Title: Os05g0490100 Os05g0490100 protein, Oryza sativa

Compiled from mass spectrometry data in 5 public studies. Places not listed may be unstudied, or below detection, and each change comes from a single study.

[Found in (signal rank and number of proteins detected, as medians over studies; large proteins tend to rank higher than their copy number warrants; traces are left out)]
* seed | #1200 of 6000 (1 study)
* seedling | #1200 of 4200 (1 study)
* shoot (Oryza sativa with Rhizoctonia solani) | #1700 of 4300 (1 study)
* shoot | #1700 of 4300 (1 study)
* cultured cells | #1200 of 1900 (1 study)
* leaf | #3000 of 7000 (2 studies, 960 to 5000)

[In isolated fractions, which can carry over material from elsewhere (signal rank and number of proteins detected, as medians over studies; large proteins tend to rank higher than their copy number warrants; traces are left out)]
* shoot, extracellular vesicles | #1100 of 3900 (1 study)

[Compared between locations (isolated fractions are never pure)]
* seed vs leaf — Oryza sativa — 6.6x higher (n=3)